== TGOLN2 (Trans-golgi network protein 2), Equus caballus [A0A3Q2KP35] ==

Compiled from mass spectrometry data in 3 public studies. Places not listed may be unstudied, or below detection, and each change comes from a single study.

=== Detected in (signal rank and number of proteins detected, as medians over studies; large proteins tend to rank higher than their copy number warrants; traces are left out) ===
- blood serum [rank 5 of 20 (1 study)]
- myofibroblasts [rank 2200 of 3200 (1 study)]
- superficial digital flexor tendon [rank 2800 of 4600 (1 study)]